# adhE1 – Aldehyde-alcohol dehydrogenase, Clostridioides difficile

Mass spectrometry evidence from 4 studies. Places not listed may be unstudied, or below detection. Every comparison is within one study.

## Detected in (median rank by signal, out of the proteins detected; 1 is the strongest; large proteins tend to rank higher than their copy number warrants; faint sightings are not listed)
* cultured cells: #28 of 1600 (3 studies, 21 to 72)
* cultured cells (Clostridioides difficile with Agathobacter rectalis): #61 of 1700 (1 study)

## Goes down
* spores vs vegetative cells — spores of Clostridioides difficile 630 vs vegetative cells of Clostridioides difficile 630 grown in culture — 8.1× (n=3)